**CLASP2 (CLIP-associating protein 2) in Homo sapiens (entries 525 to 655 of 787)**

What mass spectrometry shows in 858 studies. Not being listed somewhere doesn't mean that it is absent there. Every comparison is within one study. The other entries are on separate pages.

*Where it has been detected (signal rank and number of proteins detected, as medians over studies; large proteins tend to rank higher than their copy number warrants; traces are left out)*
* BE(2)-C cells	#4700 of 7400 (1 study)
* SK-MEL-2 cells	#4500 of 6600 (1 study)
* pericytes	#4500 of 6500 (1 study)
* cervical squamous cell carcinoma cells	#4400 of 6300 (1 study)
* sperm	#4600 of 6800 (2 studies, 3300 to 5900)
* OV231 cells	#4800 of 7200 (1 study)
* HMy2.C1R cells	#5100 of 7700 (1 study)
* IMR-90 cells	#5200 of 7500 (1 study)

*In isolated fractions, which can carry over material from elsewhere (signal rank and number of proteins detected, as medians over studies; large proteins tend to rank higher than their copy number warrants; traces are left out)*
* cerebral cortex, synaptoneurosomes	#190 of 5400 (1 study)
* fetal cortex cerebroids, insoluble extracellular matrix fraction	#200 of 2500 (1 study)
* angular gyrus, sarkosyl-insoluble fraction	#460 of 7500 (1 study)
* Huh7 cells, cytoplasm	#410 of 5700 (1 study)
* brain white matter, myelin	#440 of 4600 (1 study)
* fibroblasts, organelles (Homo sapiens with Murine respirovirus)	#610 of 6700 (1 study)
* fibroblasts, organelles	#610 of 6700 (1 study)
* spinal cord, synaptoneurosomes	#600 of 5500 (1 study)
* angular gyrus, Sarkosyl-soluble fraction	#520 of 4000 (1 study)
* brain, sarkosyl-insoluble fraction	#450 of 2500 (1 study)
* iPSC-derived cortical neurons, insoluble fraction	#560 of 3200 (1 study)
* blood plasma, depleted of abundant proteins	#440 of 1800 (2 studies, 370 to 500)
* HEK293T cells, gel filtration complex fractions	#410 of 1500 (1 study)
* fibroblasts, cytosol (Homo sapiens with Murine respirovirus)	#860 of 5900 (1 study)
* fibroblasts, cytosol	#880 of 6100 (1 study)
* fetal cortex cerebroids, soluble ECM fraction	#600 of 2800 (1 study)
* MOLM-14 cells, extracellular vesicles	#620 of 2800 (1 study)
* K562 cells, NP-40-soluble fraction	#890 of 5400 (1 study)
* white matter, extracellular vesicles	#740 of 3500 (1 study)
* Man-13 embryonic stem cells, culture medium	#620 of 2300 (1 study)
* HAP1 cells, nucleus	#640 of 2400 (1 study)
* Jurkat cells, extracellular vesicles	#990 of 4600 (1 study)
* Huh7 cells, nucleus	#980 of 4200 (1 study)
* plasma cells, cell surface	#900 of 3500 (1 study)
* cerebral cortex, microvessels	#1200 of 6100 (1 study)
* hippocampus, lysis buffer extract	#1000 of 4300 (1 study)
* hippocampus, RIPA buffer extract	#1000 of 4200 (1 study)
* HEK293F cells, cytoplasm	#1500 of 5700 (1 study)
* metastatic melanoma tissue, extracellular vesicles	#1600 of 6000 (1 study)
* HEK293T cells, microsomes	#1700 of 6400 (1 study)
* fibroblasts, nucleus	#1900 of 6600 (1 study)
* fibroblasts, nucleus (Homo sapiens with Murine respirovirus)	#2000 of 6600 (1 study)

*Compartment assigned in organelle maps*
* nucleus	U2OS cells, Flp-In 293 cells, CFBE41o- cells
* cytosol	NCI-H1975 cells, NCI-H2009 cells, SGBS preadipocytes
* cytosol, including cytoskeleton	HCC827 cells, MCF7 cells, NCI-H322 cells

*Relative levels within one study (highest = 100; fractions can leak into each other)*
* HCC1599 cells 100, MDA-MB-231 cells 97, BT-549 cells 79, SUM185PE cells 78, down to HCC2157 cells 54
* cortical neurons 100, neural progenitor cells 33, induced pluripotent stem cells 22
* RKO cells 100, induced pluripotent stem cells 95, HT-29 cells 55
* MM1 cells 100, Mono-Mac-6 cells 62, MM6 cells 50, EOL-1 cells 46, down to UT-7 cells 13
* SH-4 cells 100, G-361 cells 50, SK-MEL-1 cells 49, A375 cells 44, down to RPMI-7951 cells 33
* TT cells 100, COR-L24 cells 80, SU.86.86 cells 76, KYSE-270 cells 50
* Jurkat cells 100, HEK293T cells 70, SK-N-AS cells 40, CAL-33 cells 37
* HEK293T cells 100, RPE1 cells 59, U2OS cells 56, HCT116 cells 35
* SNU-387 cells 100, PLC/PRF/5 cells 90, SNU-182 cells 86, Huh7 cells 86, down to HLF cells 48
* K562 cells 100, LPS141 cells 95, Jurkat cells 91, NCI-H1975 cells 82, down to SK-MEL-2 cells 39
* AsPC-1 cells 100, MIA PaCa-2 cells 96, PANC-1 cells 90, Panc 10.05 cells 80, down to HPAC cells 45
* A549 cells 100, K562 cells 71, HEK293 cells 67, LNCaP cells 45, down to HepG2 cells 18
* SNU-387 cells 100, PLC/PRF/5 cells 90, SNU-182 cells 86, Huh7 cells 86, down to PH5CH-LTm cells 43
* A2780 cells 100, IGROV1 cells 80, NIH:OVCAR-3 cells 63, KURAMOCHI cells 55, down to SK-OV-3 cells 37

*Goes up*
* 22Rv1 prostate cancer cells vs benign RWPE-1 cells, both in MEM, in human 22Rv1 prostate cancer cells vs human RWPE-1 benign prostate epithelial cells: 1.7-fold (n=3)
* triple-negative breast tumor vs matched adjacent non-tumor tissue, in surgically resected breast tissue from patients with triple-negative breast cancer: 1.5-fold (n=9)
* day 70 vs day 0 of differentiation, in human cerebral organoids derived from stem cells: 1.7-fold (n=4)
* day 120 vs day 0 of differentiation, in human cerebral organoids derived from stem cells: 1.7-fold (n=4)
* neurons vs neural progenitor cells, in cortical neurons differentiated from human induced pluripotent stem cells vs neural progenitor cells differentiated from human induced pluripotent stem cells: 2.9-fold (n=6)
* cortical organoids (IDMA medium) vs undifferentiated iPSCs, in 10-week cortical organoids differentiated from human induced pluripotent stem cells vs human induced pluripotent stem cells (UCLiOO017-A-1 line): 3.3-fold (n=3)
* cortical organoids (BrainPhys medium) vs undifferentiated iPSCs, in 10-week cortical organoids differentiated from human induced pluripotent stem cells vs human induced pluripotent stem cells (UCLiOO017-A-1 line): 2.2-fold (n=3)
* 14 days of differentiation (PBS) vs undifferentiated, in human neural stem cells differentiated in culture for 14 days vs human neural stem cells in culture: 2.6-fold (n=3)
* 30 days of differentiation vs undifferentiated stem cells, in human neocortex-derived neuroepithelial stem cell cultures: 2.4-fold (n=3)
* 60 days of differentiation vs undifferentiated stem cells, in human neocortex-derived neuroepithelial stem cell cultures: 2.4-fold (n=3)
* 90 days of differentiation vs undifferentiated stem cells, in human neocortex-derived neuroepithelial stem cell cultures: 3.8-fold (n=3)
* 120 days of differentiation vs undifferentiated stem cells, in human neocortex-derived neuroepithelial stem cell cultures: 2.7-fold (n=2)
* HNF4A DNA-binding domain deletion vs wild type, at day 16, in immature hepatocytes (day 16 of differentiation) derived from human embryonic stem cells: quantified only in Day 16 DBD mutant (n=4)
* Ngn2-induced neurons (18 days) vs hiPSCs, in human hiPSC-derived Ngn2-induced neurons vs human hiPSCs: 8.8-fold (n=2)
* 9 days of differentiation vs undifferentiated iPSCs, in human iPSC-derived NGN2-induced glial-free excitatory neurons (igNeurons) differentiated from iPSCs: 7.5-fold (n=3)
* day 40 neurons vs undifferentiated iPSCs, in human iPSC-derived NGN2-induced glial-free excitatory neurons (igNeurons) differentiated from iPSCs: 11-fold (n=3)
* day 7 of neuronal induction vs undifferentiated iPSCs, in human iPSC-derived cells carrying doxycycline-inducible NGN2, cultured feeder-free: 3.7-fold (n=3)
* day 14 of neuronal induction vs undifferentiated iPSCs, in human iPSC-derived cells carrying doxycycline-inducible NGN2, cultured feeder-free: 3.6-fold (n=3)
* IFNγ plus LPS (48 h) vs untreated, in macrophages differentiated from human induced pluripotent stem cells: 1.8-fold (n=3)
* day 7 of neuronal differentiation vs undifferentiated iPSCs, in human KOLF2.1J iPSCs differentiated into neurons in culture: 2.6-fold (n=5)
* day 10 of neuronal differentiation vs undifferentiated iPSCs, in human KOLF2.1J iPSCs differentiated into neurons in culture: 3.7-fold (n=5)
* day 14 of neuronal differentiation vs undifferentiated iPSCs, in human KOLF2.1J iPSCs differentiated into neurons in culture: 4.7-fold (n=5)
* day 21 of neuronal differentiation vs undifferentiated iPSCs, in human KOLF2.1J iPSCs differentiated into neurons in culture: 4.7-fold (n=5)
* day 28 of neuronal differentiation vs undifferentiated iPSCs, in human KOLF2.1J iPSCs differentiated into neurons in culture: 4.5-fold (n=5)
* hepatocellular carcinoma tumor vs adjacent non-tumor tissue, in liver tissue from patients with hepatocellular carcinoma: 2.1-fold (n=124)
* LNCaP prostate cancer cells vs benign RWPE-1 cells, both in MEM, in human LNCaP prostate cancer cells vs human RWPE-1 benign prostate epithelial cells: 2.3-fold (n=3)
* day 15 of differentiation vs day 0, wild type, in human LUHMES cells differentiated towards neurons in culture: 2.7-fold (n=3)
* MDA-MB-231 triple-negative breast cancer cells vs non-tumorigenic MCF-10A cells, in human MDA-MB-231 breast cancer cells vs human MCF-10A breast epithelial cells: 2.4-fold (n=9)
* differentiation time point 10 vs time point 1, in human iPSC-derived patterned motor neurons: 2.7-fold (n=2)
* day 10 vs day 1 of differentiation, with IGF1, in primary human myotubes differentiated in culture from skeletal muscle myoblasts in serum-free medium: 1.6-fold (n=4)
* PC3 prostate cancer cells vs benign RWPE-1 cells, both in MEM, in human PC3 prostate cancer cells vs human RWPE-1 benign prostate epithelial cells: 2.3-fold (n=3)
* vemurafenib-resistant vs vemurafenib-sensitive parental cells, in human RKO colon carcinoma cells: 1.6-fold (n=7)
* palbociclib alone (enlarged) vs palbociclib plus Torin1 for 6 days, in human RPE1 cells arrested in G1 with palbociclib: 1.3-fold (n=3)
* periprosthetic joint infection vs non-infectious arthroplasty failure, in sonicate fluid from arthroplasty components removed at revision surgery from people: 2.7-fold (n=24)
* TNF plus cycloheximide (4 h) vs before treatment, in culture supernatant of human THP-1 cells: 3.2-fold (n=4)
* TNF plus cycloheximide (24 h) vs before treatment, in culture supernatant of human THP-1 cells: 4.2-fold (n=4)

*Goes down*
* MG132 vs DMSO in complete medium, in human HEK293T cells: 1.7-fold (n=4)
* 10 µM DUBTAC A1 (48 h) vs DMSO, in human Huh7 cells: 1.5-fold (n=3)
* serum starvation (0.01% FBS, 1 day) vs complete medium, in proliferative early-passage human IMR90 lung fibroblasts: 1.7-fold (n=3)
* day 4 vs day 0 of neuronal differentiation, in H9 human embryonic stem cells differentiating into induced neurons by NGN2 induction: 1.4-fold (n=2)
* day 6 vs day 0 of neuronal differentiation, in H9 human embryonic stem cells differentiating into induced neurons by NGN2 induction: 1.8-fold (n=2)
* day 8 vs day 0 of neuronal differentiation, in H9 human embryonic stem cells differentiating into induced neurons by NGN2 induction: 1.5-fold (n=2)
* day 10 vs day 0 of neuronal differentiation, in H9 human embryonic stem cells differentiating into induced neurons by NGN2 induction: 1.4-fold (n=2)
* day 7 of differentiation vs day 0 iPSCs, in human Ff-I01 iPSCs differentiated into hepatocyte-like cells in 2D culture: 2.2-fold (n=3)
* day 9 of differentiation vs day 0 iPSCs, in human Ff-I01 iPSCs differentiated into hepatocyte-like cells in 2D culture: 1.8-fold (n=3)
* day 11 of differentiation vs day 0 iPSCs, in human Ff-I01 iPSCs differentiated into hepatocyte-like cells in 2D culture: 1.5-fold (n=3)
* day 13 of differentiation vs day 0 iPSCs, in human Ff-I01 iPSCs differentiated into hepatocyte-like cells in 2D culture: 1.9-fold (n=3); this study has 2 more such comparisons
* apical-out suspension culture vs Matrigel culture, both in differentiation medium for 6 days, in human jejunal enteroids derived from adult stem cells: 2.7-fold (n=4)
* chronic BRAF-inhibitor resistant vs parental, both DMSO-treated, in human K029A melanoma cells: 1.7-fold (n=3)
* PMA vs untreated, in SNORD127-inactivated cells, in human K562 cells with SNORD127 gene inactivated: 1.6-fold (n=3)
* PMA vs untreated, in SNORD91A-inactivated cells, in human K562 cells with SNORD91A gene inactivated: 1.6-fold (n=4)
* 100 nM crenolanib vs DMSO control, in extracellular vesicles secreted by human MOLM-14 acute myeloid leukemia cells: 1.4-fold (n=3)
* 10 nM crenolanib plus 50 nM HPI-1 vs DMSO control, in extracellular vesicles secreted by human MOLM-14 acute myeloid leukemia cells: 1.3-fold (n=3)
* PMA-differentiated M0 macrophages vs undifferentiated THP-1 monocytes, in PMA-differentiated human THP-1 macrophages vs human THP-1 cells: 1.7-fold (n=3)
* etoposide-resistant WERI-ETOR vs parental WERI-RB1, in human WERI-RB1 retinoblastoma cells: 1.6-fold (n=5)
* MS chronic inactive lesion vs control white matter, in laser-microdissected formalin-fixed post-mortem human brain tissue: 5.3-fold (n=3)

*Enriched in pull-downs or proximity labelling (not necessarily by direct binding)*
* biotin labeling vs no biotin, both after bafilomycin A1 pretreatment, in streptavidin pull-downs from human cells expressing miniTurbo-OPTN-GFP: 8.6-fold (n=4)
* IQGAP3 promoter region 2 DNA pull-down vs control pull-down, in biotinylated DNA pull-downs from nuclear extracts of human glioblastoma stem cells: 40-fold (n=2)
* wild-type Sec61b pull-down vs control pull-down, in Sec61b pull-downs from human HEK293 cells: 4.8-fold (n=2)
* wild-type Sec61b pull-down with ER stress-inducing drug vs control pull-down, in Sec61b pull-downs from human HEK293 cells: 6.7-fold (n=2)
* One-STrEP-LGP2 pull-down vs One-STrEP-Cherry pull-down, in Strep-tag pull-downs from human HEK293 cells: quantified only in LGP2 bait (n=3)
* GFP-METTL9 pull-down vs GFP alone, in GFP-Trap pull-downs from human HEK-293 T-REx Flp-In cells: quantified only in GFP-METTL9 (n=3)
* KAT6A WH1 KQ-AA mutant pull-down vs GFP alone, in anti-FLAG pull-downs from human HEK293 cells stably expressing FLAG-HA-tagged proteins: quantified only in KAT6A WH1 mutant (n=3)
* anti-CCT3 IP vs mock IgG IP, cytoplasmic fraction, in pull-downs from the cytoplasmic fraction of DSP-crosslinked human HEK293-F cells: quantified only in cytoplasm CCT3 (n=4)
* TwinStrep-AMPK alpha1 pull-down vs vector control pull-down, in Strep affinity pull-downs from human HEK293T cells: quantified only in AMPK alpha1 bait (n=3)
* APEX2-SEC13 vs APEX2 alone, in parental cells, in human 293T cells expressing APEX2 alone or APEX2-tagged ER exit site components: quantified only in PAR SEC13 (n=4)
* APEX2-SEC12 vs APEX2 alone, in TECPR2 mutant cells, in human 293T cells expressing APEX2 alone or APEX2-tagged ER exit site components: quantified only in MUT SEC12 (n=4)
* APEX2-SEC13 vs APEX2 alone, in TECPR2 mutant cells, in human 293T cells expressing APEX2 alone or APEX2-tagged ER exit site components: quantified only in MUT SEC13 (n=4)
* APEX2-SEC16A vs APEX2 alone, in TECPR2 mutant cells, in human 293T cells expressing APEX2 alone or APEX2-tagged ER exit site components: quantified only in MUT SEC16A (n=4); this study has 3 more such comparisons
* TRMT112-BirA* pull-down vs BirA* alone, in BioID streptavidin pull-downs from human HEK293T cells: 3-fold (n=5)
* nucleosome pull-down vs empty beads, in streptavidin-bead pull-downs from human HEK293T cell lysate: 23-fold (n=3)
* chromatosome (unmodified H1.2) pull-down vs empty beads, in streptavidin-bead pull-downs from human HEK293T cell lysate: 14-fold (n=3)
* HBc-HA pull-down vs empty vector control pull-down, in anti-HA pull-downs from human HepG2-NTCP cells transfected with empty vector or HA-tagged hepatitis B virus core protein: quantified only in HBc-HA (n=3)
* GFP-WDFY2 pull-down vs GFP alone, in GFP-Trap pull-downs from human hTERT-RPE1 cells stably expressing GFP-WDFY2 vs GFP-Trap pull-downs from human hTERT-RPE1 cells stably expressing GFP: quantified only in GFP-WDFY2 (n=3)